## Fhip1b – FHF complex subunit HOOK-interacting protein 1B, Mus musculus

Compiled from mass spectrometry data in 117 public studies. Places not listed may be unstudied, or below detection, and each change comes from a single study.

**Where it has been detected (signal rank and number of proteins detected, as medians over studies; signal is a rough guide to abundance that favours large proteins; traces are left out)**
* primary neurons; #1600 of 9200 (1 study)
* intestinal epithelial cells; #2900 of 7300 (1 study)
* prefrontal cortex; #2900 of 6200 (3 studies, 2500 to 3300)
* hippocampal neurons; #3200 of 7300 (2 studies, 3100 to 3200)
* cerebral cortex; #3200 of 6700 (8 studies, middle half 2800 to 3800)
* thalamus; #3700 of 8800 (1 study)
* bone marrow neutrophils; #2600 of 4200 (1 study)
* cortex; #3300 of 6700 (1 study)
* cortical neurons; #3400 of 6900 (3 studies, 2300 to 3600)
* forebrain excitatory neurons; #2800 of 4700 (1 study)
* mini-oocytes; #3200 of 6000 (1 study)
* Hepa 1-6 cells; #3700 of 7800 (1 study)
* proximal colon; #3400 of 5900 (1 study)
* CGR8 cells; #3400 of 6000 (1 study)
* brain; #3600 of 6600 (18 studies, middle half 2700 to 3900)
* nucleus accumbens; #3200 of 5400 (1 study)
* hippocampus; #3600 of 6500 (13 studies, middle half 2800 to 4000)
* testis; #4200 of 8600 (3 studies, 3000 to 5900)
* distal colon; #3600 of 6000 (1 study)
* kidney; #3900 of 7000 (6 studies, 2500 to 4300)
* ileum; #3700 of 6100 (1 study)
* dorsal root ganglion; #4500 of 8800 (2 studies, 4400 to 4600)
* glomeruli; #4900 of 9700 (1 study)
* embryonic cerebral cortex; #3600 of 5300 (1 study)
* heart; #3900 of 5900 (1 study)
* E0771 cells; #4000 of 6000 (1 study)
* embryonic stem cells; #4100 of 6400 (6 studies, 2600 to 4800)
* podocytes; #4500 of 7400 (1 study)
* pancreatic islets; #4800 of 8500 (2 studies, 4300 to 5300)
* striatum; #4300 of 6500 (3 studies, 3100 to 4400)
* kidney tubules; #4300 of 6600 (1 study)
* liver; #4600 of 7300 (9 studies, middle half 4300 to 5100)
* colon; #5100 of 8800 (3 studies, 3400 to 5300)
* pancreatic cancer cells; #4600 of 7100 (1 study)
* embryonic fibroblasts; #4700 of 6900 (3 studies, 3500 to 5100)
* spermatocytes; #4800 of 7000 (1 study)
* thoracic aorta; #5100 of 7900 (1 study)
* embryo head; #4900 of 7400 (1 study)
* round spermatids; #4800 of 7000 (1 study)
* lung fibroblasts; #4800 of 7100 (1 study)
* pluripotent stem cells; #4800 of 7000 (1 study)
* spermatogonia; #4900 of 7300 (1 study)
* subcutaneous adipose tissue; #5600 of 8700 (1 study)
* colon epithelial cells; #5300 of 7700 (1 study)
* kidney glomerulus; #5700 of 8800 (1 study)
* lung; #5900 of 9400 (2 studies, 5900 to 6000)
* visceral adipose tissue; #5800 of 8700 (1 study)
* brown adipose tissue; #5500 of 7900 (1 study)

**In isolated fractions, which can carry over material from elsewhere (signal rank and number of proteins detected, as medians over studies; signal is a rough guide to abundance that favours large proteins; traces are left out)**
* cerebral cortex, cytosol; #2300 of 8200 (1 study)

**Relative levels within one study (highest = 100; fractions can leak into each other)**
* kidney 100, brain 97, liver 55

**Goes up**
* day 3 vs day 0 of reprogramming, CYLD-deficient, in mouse embryonic fibroblasts and early iPSC colonies during reprogramming with Yamanaka factors: 1.9-fold (n=3)
* day 4 neutrophils vs day 0 progenitors, control cells, in neutrophils differentiated from mouse Hoxb8 cells for 4 days vs mouse Hoxb8 cell-derived progenitors, before differentiation: 3.3-fold (n=3)
* hepatocyte Tsc1 knockout with RagA GTP vs wild type, in livers of adult female mice after 24 h fasting: 1.4-fold (n=4)
* E15.5 vs E14, in neocortex lysate of CD-1 mice: 2.1-fold (n=3)
* 4 weeks vs 1 week of age, in spleen of C57BL/6J mice: 1.9-fold (n=10)

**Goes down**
* anti-IgM + IL-4 (40 h) vs naive, in B cells purified from lymph nodes of adult C57BL/6 mice: 3.2-fold (n=3)
* Compound 27 Elovl1 inhibitor (5 days) vs vehicle, in cytoplasmic fraction of bone marrow cells from INR leukemic mice co-cultured with bone marrow endothelial cells: 1.6-fold (n=3)
* DSS colitis day 80 vs healthy, in decellularized extracellular matrix of colon from mice: 3.1-fold (n=5)
* wild-type C. rodentium-attached cells (6 dpi) vs uninfected, in EpCAM+ colonic epithelial cells sorted from distal colon of C57BL/6 mice: 2.3-fold (n=3)
* CRM12 C. rodentium-attached cells (6 dpi) vs uninfected, in EpCAM+ colonic epithelial cells sorted from distal colon of C57BL/6 mice: 2.3-fold (n=3)
* CYLD-deficient vs wild-type, day 3 of reprogramming, in mouse embryonic fibroblasts and early iPSC colonies during reprogramming with Yamanaka factors: 1.5-fold (n=3)
* CYLD-deficient vs wild-type, day 4 of reprogramming, in mouse embryonic fibroblasts and early iPSC colonies during reprogramming with Yamanaka factors: 1.6-fold (n=3)
* 120 h vs 0 h, in mouse embryonic stem cell-derived gastruloids: 2-fold (n=3)
* voluntary wheel running vs sedentary, female mice at ZT16, in quadriceps muscle of young mice: 3.1-fold (n=3)

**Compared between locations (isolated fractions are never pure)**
* cerebellum vs frontal cortex, in Mus musculus: 2-fold lower (n=8)
* liver vs brain, in Mus musculus: 1.8-fold lower (n=2)

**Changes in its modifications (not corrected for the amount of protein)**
* S467 phosphorylation (Q3U2I3): long-acting glucagon analogue vs vehicle, chow diet, in liver of mice: 1.8-fold lower (n=4)
* S510 phosphorylation (Q3U2I3): dexamethasone vs untreated, both insulin-stimulated, in mouse 3T3-L1 adipocytes differentiated in culture: 1.7-fold lower (n=4)
* S510 phosphorylation (Q3U2I3): antimycin A vs untreated, both insulin-stimulated, in mouse 3T3-L1 adipocytes differentiated in culture: 1.6-fold lower (n=4)
* S510 phosphorylation (Q3U2I3): antimycin A vs untreated, both unstimulated, in mouse 3T3-L1 adipocytes differentiated in culture: 2.3-fold lower (n=4)
* S510 phosphorylation (Q3U2I3): 4OHT induction of cRAF-ErT2 (2 h) vs non-induced, both with DMSO, in Erk1-knockout, Erk2-null mouse embryonic stem cells expressing analogue-sensitive Erk2 Q103A and inducible cRAF-ErT2: 2.2-fold higher (n=3)
* S529+S532 phosphorylation (Q3U2I3): TrkC D240A;D242A knock-in vs wild type, in cortex of 4-6 week-old mice: 1.4-fold higher (n=4)
* S863 phosphorylation (Q3U2I3): compound 258 (30 min) vs vehicle (30 min), in muscle bundles of mice: 2.8-fold higher (n=5)
* S900 phosphorylation (Q3U2I3): insulin stimulation vs no insulin, both untreated, in 3T3-L1 adipocytes differentiated in culture from fibroblasts: 2.6-fold lower (n=4)
* S900 phosphorylation (Q3U2I3): insulin (100 nM, 10 min) vs no insulin, in control cells, in mouse 3T3-L1 adipocytes differentiated in culture: 3.6-fold lower (n=6)
* S900 phosphorylation (Q3U2I3): insulin (100 nM, 10 min) vs no insulin, in MPQ-treated cells, in mouse 3T3-L1 adipocytes differentiated in culture: 2.4-fold lower (n=4)
* S900 phosphorylation (Q3U2I3): chronic insulin vs untreated, both insulin-stimulated, in mouse 3T3-L1 adipocytes differentiated in culture: 2.4-fold higher (n=4)
* S900 phosphorylation (Q3U2I3): dexamethasone vs untreated, both unstimulated, in mouse 3T3-L1 adipocytes differentiated in culture: 4.3-fold lower (n=4)
* S900 phosphorylation (Q3U2I3): compound 258 (2 h) vs vehicle (2 h), in muscle bundles of mice: 3-fold lower (n=5)